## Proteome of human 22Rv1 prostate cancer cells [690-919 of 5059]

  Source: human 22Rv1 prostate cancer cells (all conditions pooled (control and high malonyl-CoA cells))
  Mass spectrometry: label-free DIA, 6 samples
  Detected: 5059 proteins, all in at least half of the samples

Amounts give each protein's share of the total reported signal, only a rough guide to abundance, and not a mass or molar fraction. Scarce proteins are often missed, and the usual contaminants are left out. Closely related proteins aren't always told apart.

  NUP98, Nuclear pore complex protein Nup98-Nup96 | 0.028%
  SNRPD2, Small nuclear ribonucleoprotein Sm D2 | 0.028%
  BRAP, BRCA1-associated protein | 0.028%
  GSR, Glutathione reductase, mitochondrial | 0.028%
  UQCRB, Cytochrome b-c1 complex subunit 7 | 0.028%
  NUCB2, Nucleobindin-2 | 0.028%
  MUC13, Mucin-13 | 0.028%
  CORO1C, Coronin-1C | 0.028%
  PSMB1, Proteasome subunit beta type-1 | 0.027%
  DSG2, Desmoglein-2 | 0.027%
  TRA2B, Transformer-2 protein homolog beta | 0.027%
  CHTOP, Chromatin target of PRMT1 protein | 0.027%
  RBM8A, RNA-binding protein 8A | 0.027%
  PDLIM1, PDZ and LIM domain protein 1 | 0.027%
  ERGIC1, Endoplasmic reticulum-Golgi intermediate compartment protein 1 | 0.027%
  PPL, Periplakin | 0.027%
  ECI2, Enoyl-CoA delta isomerase 2 | 0.027%
  PDHA1, Pyruvate dehydrogenase E1 component subunit alpha, somatic form, mitochondrial | 0.027%
  PSMD6, 26S proteasome non-ATPase regulatory subunit 6 | 0.027%
  VDAC3, Non-selective voltage-gated ion channel VDAC3 | 0.027%
  TXN, Thioredoxin | 0.027%
  ARPC1B, Actin-related protein 2/3 complex subunit 1B | 0.027%
  GTPBP4, GTP-binding protein 4 | 0.027%
  SEPTIN11, Septin-11 | 0.027%
  LRP1, Prolow-density lipoprotein receptor-related protein 1 | 0.027%
  MARS1, Methionine--tRNA ligase, cytoplasmic | 0.027%
  ATP5F1C, ATP synthase F(1) complex subunit gamma, mitochondrial | 0.027%
  USO1, General vesicular transport factor p115 | 0.027%
  RPL36A/RPL36AL, Large ribosomal subunit protein eL42 | 0.027%
  MAT2A, S-adenosylmethionine synthase isoform type-2 | 0.027%
  PSMD5, 26S proteasome non-ATPase regulatory subunit 5 | 0.027%
  CAPRIN1, Caprin-1 | 0.027%
  GSPT1/GSPT2, Eukaryotic peptide chain release factor GTP-binding subunit ERF3A | 0.026%
  ACTR2, Actin-related protein 2 | 0.026%
  CALD1, Caldesmon | 0.026%
  PFKL, ATP-dependent 6-phosphofructokinase, liver type | 0.026%
  GLO1, Lactoylglutathione lyase | 0.026%
  LGALS3, Galectin-3 | 0.026%
  UBA2, SUMO-activating enzyme subunit 2 | 0.026%
  PHF6, PHD finger protein 6 | 0.026%
  STAT5B, Signal transducer and activator of transcription 5B | 0.026%
  MCAM, Cell surface glycoprotein MUC18 | 0.026%
  SUPT5H, Transcription elongation factor SPT5 | 0.026%
  NPC2, NPC intracellular cholesterol transporter 2 | 0.026%
  NOMO1, BOS complex subunit NOMO1 | 0.026%
  UBE2L3/UBE2L5, Ubiquitin-conjugating enzyme E2 L3 | 0.026%
  SERPINB6, Serpin B6 | 0.026%
  ABCE1, ATP-binding cassette sub-family E member 1 | 0.026%
  SOAT1, Sterol O-acyltransferase 1 | 0.026%
  ATP2B1, Plasma membrane calcium-transporting ATPase 1 | 0.026%
  SMARCC2, SWI/SNF complex subunit SMARCC2 | 0.026%
  RPL35A, Large ribosomal subunit protein eL33 | 0.026%
  EIF6, Eukaryotic translation initiation factor 6 | 0.026%
  TPP2, Tripeptidyl-peptidase 2 | 0.026%
  ELAVL1, ELAV-like protein 1 | 0.026%
  ERO1A, ERO1-like protein alpha | 0.026%
  NCLN, BOS complex subunit NCLN | 0.026%
  RPL36, Large ribosomal subunit protein eL36 | 0.025%
  USP9X, Ubiquitin carboxyl-terminal hydrolase 9X | 0.025%
  NUP160, Nuclear pore complex protein Nup160 | 0.025%
  CRIP2, Cysteine-rich protein 2 | 0.025%
  STMN1, Stathmin | 0.025%
  FXR1, RNA-binding protein FXR1 | 0.025%
  ELOC, Elongin-C | 0.025%
  ARCN1, Coatomer subunit delta | 0.025%
  PTMS, Parathymosin | 0.025%
  NCAPD2, Condensin complex subunit 1 | 0.025%
  SEC31A, Protein transport protein Sec31A | 0.025%
  HMOX2, Heme oxygenase 2 | 0.025%
  UBQLN1, Ubiquilin-1 | 0.025%
  SRSF9, Serine/arginine-rich splicing factor 9 | 0.025%
  EBNA1BP2, Probable rRNA-processing protein EBP2 | 0.025%
  U2SURP, U2 snRNP-associated SURP motif-containing protein | 0.025%
  LYAR, Cell growth-regulating nucleolar protein | 0.025%
  KPNA4, Importin subunit alpha-3 | 0.025%
  PNP, Purine nucleoside phosphorylase | 0.025%
  TM9SF2, Transmembrane 9 superfamily member 2 | 0.025%
  CELF1, CUGBP Elav-like family member 1 | 0.025%
  NIFK, MKI67 FHA domain-interacting nucleolar phosphoprotein | 0.025%
  PPP2R2A, Serine/threonine-protein phosphatase 2A 55 kDa regulatory subunit B alpha isoform | 0.025%
  TECR, Very-long-chain enoyl-CoA reductase | 0.025%
  EIF4H, Eukaryotic translation initiation factor 4H | 0.025%
  ECI1, Enoyl-CoA delta isomerase 1, mitochondrial | 0.025%
  PSMC6, 26S proteasome regulatory subunit 10B | 0.025%
  RPS26/RPS26P11, Small ribosomal subunit protein eS26 | 0.025%
  ALDH18A1, Delta-1-pyrroline-5-carboxylate synthase | 0.024%
  PSME3, Proteasome activator complex subunit 3 | 0.024%
  ANXA7, Annexin A7 | 0.024%
  EIF3H, Eukaryotic translation initiation factor 3 subunit H | 0.024%
  SFXN1, Sideroflexin-1 | 0.024%
  NUP133, Nuclear pore complex protein Nup133 | 0.024%
  PDCD11, Protein RRP5 homolog | 0.024%
  SQOR, Sulfide:quinone oxidoreductase, mitochondrial | 0.024%
  ATP6V1B2, V-type proton ATPase subunit B, brain isoform | 0.024%
  FTSJ3, pre-rRNA 2'-O-ribose RNA methyltransferase FTSJ3 | 0.024%
  CAPZA2, F-actin-capping protein subunit alpha-2 | 0.024%
  CEBPZ, CCAAT/enhancer-binding protein zeta | 0.024%
  EIF4G2, Eukaryotic translation initiation factor 4 gamma 2 | 0.024%
  PMPCB, Mitochondrial-processing peptidase subunit beta | 0.024%
  THOC2, THO complex subunit 2 | 0.024%
  RPL35, Large ribosomal subunit protein uL29 | 0.024%
  POR, NADPH--cytochrome P450 reductase | 0.024%
  SOD2, Superoxide dismutase [Mn], mitochondrial | 0.024%
  ATAD1, Outer mitochondrial transmembrane helix translocase | 0.024%
  CBR1, Carbonyl reductase [NADPH] 1 | 0.024%
  CPSF6, Cleavage and polyadenylation specificity factor subunit 6 | 0.024%
  EIF5, Eukaryotic translation initiation factor 5 | 0.024%
  EIF3F, Eukaryotic translation initiation factor 3 subunit F | 0.024%
  NCBP1, Nuclear cap-binding protein subunit 1 | 0.024%
  UBTF, Nucleolar transcription factor 1 | 0.024%
  RALY, RNA-binding protein Raly | 0.024%
  WDR36, WD repeat-containing protein 36 | 0.024%
  TCERG1, Transcription elongation regulator 1 | 0.024%
  ST13/ST13P4/ST13P5, Hsc70-interacting protein | 0.024%
  SSR4, Translocon-associated protein subunit delta | 0.023%
  TXNL1, Thioredoxin-like protein 1 | 0.023%
  DHCR24, Delta(24)-sterol reductase | 0.023%
  SNRPA, U1 small nuclear ribonucleoprotein A | 0.023%
  PRKCD, Protein kinase C delta type | 0.023%
  XPO5, Exportin-5 | 0.023%
  PRPF4, U4/U6 small nuclear ribonucleoprotein Prp4 | 0.023%
  HEXB, Beta-hexosaminidase subunit beta | 0.023%
  CCDC47, PAT complex subunit CCDC47 | 0.023%
  SLC25A5, ADP/ATP translocase 2 | 0.023%
  SDHB, Succinate dehydrogenase [ubiquinone] iron-sulfur subunit, mitochondrial | 0.023%
  ELOB, Elongin-B | 0.023%
  CUL4B, Cullin-4B | 0.023%
  CRIP1, Cysteine-rich protein 1 | 0.023%
  NQO1, NAD(P)H dehydrogenase [quinone] 1 | 0.023%
  GEMIN5, Gem-associated protein 5 | 0.023%
  AKR1A1, Aldo-keto reductase family 1 member A1 | 0.023%
  NDUFB9, NADH dehydrogenase [ubiquinone] 1 beta subcomplex subunit 9 | 0.023%
  FAM120A, Constitutive coactivator of PPAR-gamma-like protein 1 | 0.023%
  CTNNA1, Catenin alpha-1 | 0.023%
  HINT1, Adenosine 5'-monophosphoramidase HINT1 | 0.023%
  NUP153, Nuclear pore complex protein Nup153 | 0.023%
  SEC23A, Protein transport protein Sec23A | 0.023%
  EEA1, Early endosome antigen 1 | 0.023%
  HMGN2, Non-histone chromosomal protein HMG-17 | 0.023%
  EIF3E, Eukaryotic translation initiation factor 3 subunit E | 0.023%
  TRMT10C, tRNA methyltransferase 10 homolog C | 0.023%
  SMC2, Structural maintenance of chromosomes protein 2 | 0.023%
  SUB1, Activated RNA polymerase II transcriptional coactivator p15 | 0.023%
  MDN1, Midasin | 0.023%
  GOLIM4, Golgi integral membrane protein 4 | 0.023%
  PRPF40A, Pre-mRNA-processing factor 40 homolog A | 0.023%
  ADK, Adenosine kinase | 0.023%
  CYC1, Cytochrome c1, heme protein, mitochondrial | 0.023%
  TAF15, TATA-binding protein-associated factor 2N | 0.023%
  SSBP1, Single-stranded DNA-binding protein, mitochondrial | 0.023%
  DEK, Protein DEK | 0.023%
  BAZ2A, Bromodomain adjacent to zinc finger domain protein 2A | 0.023%
  DLST, Dihydrolipoyllysine-residue succinyltransferase component of 2-oxoglutarate dehydrogenase complex, mitochondrial | 0.023%
  S100A11, Protein S100-A11 | 0.023%
  NDUFS2, NADH dehydrogenase [ubiquinone] iron-sulfur protein 2, mitochondrial | 0.023%
  BZW2, eIF5-mimic protein 1 | 0.023%
  POP1, Ribonucleases P/MRP protein subunit POP1 | 0.023%
  TWF1, Twinfilin-1 | 0.023%
  SKP1, S-phase kinase-associated protein 1 | 0.023%
  CYCS, Cytochrome c | 0.023%
  TMED9, Transmembrane emp24 domain-containing protein 9 | 0.022%
  SNRNP40, U5 small nuclear ribonucleoprotein 40 kDa protein | 0.022%
  ANP32E, Acidic leucine-rich nuclear phosphoprotein 32 family member E | 0.022%
  ZMPSTE24, CAAX prenyl protease 1 homolog | 0.022%
  SART3, Spliceosome associated factor 3, U4/U6 recycling protein | 0.022%
  ETF1, Eukaryotic peptide chain release factor subunit 1 | 0.022%
  DIDO1, Death-inducer obliterator 1 | 0.022%
  G3BP2, Ras GTPase-activating protein-binding protein 2 | 0.022%
  NUP107, Nuclear pore complex protein Nup107 | 0.022%
  CUL4A, Cullin-4A | 0.022%
  STOML2, Stomatin-like protein 2, mitochondrial | 0.022%
  RAE1, mRNA export factor RAE1 | 0.022%
  PCBP2, Poly(rC)-binding protein 2 | 0.022%
  AIMP2, Aminoacyl tRNA synthase complex-interacting multifunctional protein 2 | 0.022%
  SCCPDH, Saccharopine dehydrogenase-like oxidoreductase | 0.022%
  HEATR1, HEAT repeat-containing protein 1 | 0.022%
  CPNE1, Copine-1 | 0.022%
  NAMPT, Nicotinamide phosphoribosyltransferase | 0.022%
  DSTN, Destrin | 0.022%
  LRRFIP1, Leucine-rich repeat flightless-interacting protein 1 | 0.022%
  SEC23B, Protein transport protein Sec23B | 0.022%
  COX4I1, Cytochrome c oxidase subunit 4 isoform 1, mitochondrial | 0.022%
  CHAMP1, Chromosome alignment-maintaining phosphoprotein 1 | 0.022%
  RAD23B, UV excision repair protein RAD23 homolog B | 0.022%
  USP5, Ubiquitin carboxyl-terminal hydrolase 5 | 0.022%
  ACAD9, Complex I assembly factor ACAD9, mitochondrial | 0.022%
  CARS1, Cysteine--tRNA ligase, cytoplasmic | 0.022%
  PRDX2, Peroxiredoxin-2 | 0.022%
  MAOB, Amine oxidase [flavin-containing] B | 0.022%
  RTN3, Reticulon-3 | 0.022%
  IDH3A, Isocitrate dehydrogenase [NAD] subunit alpha, mitochondrial | 0.022%
  MSH2, DNA mismatch repair protein Msh2 | 0.022%
  SEC16A, Protein transport protein Sec16A | 0.022%
  ADH5, Alcohol dehydrogenase class-3 | 0.022%
  NDUFB10, NADH dehydrogenase [ubiquinone] 1 beta subcomplex subunit 10 | 0.022%
  RPL24, Large ribosomal subunit protein eL24 | 0.022%
  PAPSS2, Bifunctional 3'-phosphoadenosine 5'-phosphosulfate synthase 2 | 0.022%
  RPS7, Small ribosomal subunit protein eS7 | 0.021%
  RPS28, Small ribosomal subunit protein eS28 | 0.021%
  NDRG1, Protein NDRG1 | 0.021%
  NUP93, Nuclear pore complex protein Nup93 | 0.021%
  AP2A1, AP-2 complex subunit alpha-1 | 0.021%
  GRPEL1, GrpE protein homolog 1, mitochondrial | 0.021%
  NPEPPS, Puromycin-sensitive aminopeptidase | 0.021%
  PPP1R12A, Protein phosphatase 1 regulatory subunit 12A | 0.021%
  NCAPG, Condensin complex subunit 3 | 0.021%
  SEC63, Translocation protein SEC63 homolog | 0.021%
  TARDBP, TAR DNA-binding protein 43 | 0.021%
  TFAM, Transcription factor A, mitochondrial | 0.021%
  FDPS, Farnesyl pyrophosphate synthase | 0.021%
  NDUFV1, NADH dehydrogenase [ubiquinone] flavoprotein 1, mitochondrial | 0.021%
  PPM1G, Protein phosphatase 1G | 0.021%
  TPT1, Translationally-controlled tumor protein | 0.021%
  PAFAH1B1, Platelet-activating factor acetylhydrolase IB subunit beta | 0.021%
  SMU1, WD40 repeat-containing protein SMU1 | 0.021%
  ITPR3, Inositol 1,4,5-trisphosphate-gated calcium channel ITPR3 | 0.021%
  CBX5, Chromobox protein homolog 5 | 0.021%
  H1-0, Histone H1.0 | 0.021%
  TPD52L2, Tumor protein D54 | 0.021%
  OPA1, Dynamin-like GTPase OPA1, mitochondrial | 0.021%
  HP1BP3, Heterochromatin protein 1-binding protein 3 | 0.021%
  ARPC2, Actin-related protein 2/3 complex subunit 2 | 0.021%
  BAZ1B, Tyrosine-protein kinase BAZ1B | 0.021%
  LETM1, Mitochondrial proton/calcium exchanger protein | 0.021%
  YLPM1, YLP motif-containing protein 1 | 0.021%
  PPIF, Peptidyl-prolyl cis-trans isomerase F, mitochondrial | 0.021%
  RAB5C, Ras-related protein Rab-5C | 0.02%
  VPS26A, Vacuolar protein sorting-associated protein 26A | 0.02%
  CMBL, Carboxymethylenebutenolidase homolog | 0.02%
  RAP1B/RAP1BL, Ras-related protein Rap-1b | 0.02%